**Mus musculus Tripartite motif-containing 12C (Trim12c)**

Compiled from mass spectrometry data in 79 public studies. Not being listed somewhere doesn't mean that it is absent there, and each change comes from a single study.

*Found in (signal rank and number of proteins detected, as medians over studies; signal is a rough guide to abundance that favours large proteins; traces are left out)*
mini-oocytes | no. 1100 of 6000 (1 study)
lineage-negative bone marrow cells | no. 1400 of 4000 (1 study)
B cells | no. 2100 of 7500 (1 study)
lymph node T cells | no. 2100 of 7000 (1 study)
peritoneal mast cells | no. 1900 of 4700 (1 study)
microglia | no. 2000 of 5200 (3 studies, 2000 to 2200)
liver sinusoidal endothelial cells | no. 2300 of 6500 (1 study)
blood myeloid cells | no. 2300 of 6000 (1 study)
thymus | no. 2800 of 8000 (1 study)
spleen T cells | no. 1900 of 3300 (1 study)
Hoxb8-derived neutrophils | no. 2100 of 3900 (1 study)
bone marrow inflammatory monocytes | no. 2700 of 6700 (1 study)
reticulocytes | no. 1700 of 2700 (1 study)
peritoneal exudate cells | no. 2400 of 4700 (1 study)
peritoneal macrophages | no. 2800 of 6800 (1 study)
T cells | no. 2600 of 5100 (2 studies, 2500 to 2700)
testis | no. 3600 of 9600 (2 studies, 1600 to 5600)
heart left ventricle | no. 2700 of 5100 (1 study)
splenic red pulp macrophages | no. 3000 of 6400 (1 study)
CD8+ T cells | no. 3300 of 7400 (4 studies, 2700 to 3900)
CD4+ T cells | no. 3300 of 7100 (5 studies, 1500 to 4100)
Hoxb8-derived macrophages | no. 2800 of 5100 (2 studies, 2800 to 2900)
bone marrow monocytes | no. 2600 of 4100 (1 study)
blood progenitor cells | no. 3800 of 8300 (1 study)
Th2 cells | no. 3500 of 7200 (2 studies, 3500 to 3600)
glomeruli | no. 4100 of 9700 (1 study)
bone marrow-derived macrophages | no. 3300 of 6200 (3 studies, 2700 to 3700)
mast cells | no. 3600 of 6600 (1 study)
ML-1 cells | no. 3700 of 7000 (1 study)
preosteoclasts | no. 3300 of 5600 (1 study)
Th17 cells | no. 3600 of 6000 (1 study)
thoracic aorta | no. 4200 of 7900 (1 study)
colon | no. 3700 of 6100 (2 studies, 3300 to 4200)
MH22a cells | no. 3800 of 6300 (1 study)
liver | no. 3900 of 6400 (12 studies, middle half 3200 to 4200)
spleen | no. 4300 of 7900 (4 studies, 3700 to 4600)
embryonic fibroblasts | no. 4500 of 8400 (2 studies, 4200 to 4700)
skin fibroblasts | no. 3600 of 5400 (1 study)
AML cells | no. 3700 of 5600 (1 study)
lung | no. 4500 of 8200 (4 studies, 3300 to 5400)
kidney | no. 4600 of 8700 (2 studies, 3400 to 5900)
intestine | no. 4400 of 7600 (3 studies, 2600 to 4700)
gonadal white adipocytes | no. 4400 of 7600 (1 study)
hematopoietic progenitor cells | no. 4200 of 6600 (1 study)
hepatocytes | no. 4700 of 7100 (2 studies, 4500 to 4900)
brain endothelial cells | no. 5000 of 7200 (1 study)
brain | no. 6400 of 11000 (1 study)

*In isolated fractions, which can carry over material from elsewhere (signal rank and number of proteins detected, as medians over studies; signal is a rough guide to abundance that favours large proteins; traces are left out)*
brain endothelial cells, extracellular vesicles | no. 200 of 4900 (1 study)

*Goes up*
day 4 neutrophils vs day 0 progenitors, control cells — neutrophils differentiated from mouse Hoxb8 cells for 4 days vs mouse Hoxb8 cell-derived progenitors, before differentiation — 3.6x (n=3)
LPS (24 h) vs untreated, in wild type cells — immortalized adult-derived mouse microglial (IMG) cells — 2.3x (n=3)
CGI-58 ASO vs control ASO, both on CDAHFD — liver of mice fed a choline-deficient, L-amino acid-defined, high-fat diet — 1.8x (n=6)
tirapazamine-resistant subline (kept in 5 µM tirapazamine) vs parental line — mouse MH22a hepatoma cells — 2.1x (n=3)
cerulein-induced acute pancreatitis vs sham — pancreas of mice — 2.9x (n=6)
4 weeks vs 1 week of age — spleen of C57BL/6J mice — 1.9x (n=10)

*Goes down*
FOXK1 overexpression vs empty vector, both activated with CD3/CD28 for 24 h — primary CD4+ T cells from mice transduced with a Foxk1 vector vs primary CD4+ T cells from mice transduced with an empty vector — 1.6x (n=4)
CD3/CD28 activation for 48 h vs non-stimulated, empty vector — primary CD4+ T cells from mice transduced with an empty vector — 1.6x (n=4)
32 °C vs 37 °C, both in 350 mOsm/l medium — quiescent primary lung fibroblasts from mice, grown to confluence in culture — 1.6x (n=2)
Ube2h conditional knockout (Vav1-Cre) vs wild type — sorted blood reticulocytes of mice — 2.4x (n=3)
Maea conditional knockout (Vav1-Cre) vs wild type — sorted blood reticulocytes of mice — 1.7x (n=2)

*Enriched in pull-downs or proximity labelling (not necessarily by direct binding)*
TurboID-TTP pull-down vs TurboID alone, both after epoxomicin for 4 h — streptavidin pull-downs of biotinylated proteins from mouse RAW264.7 macrophage cells expressing TurboID — quantified only in TurboID-TTP Epox (n=3)

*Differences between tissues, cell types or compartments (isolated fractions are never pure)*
liver vs brain — Mus musculus — 1.5x higher (n=2)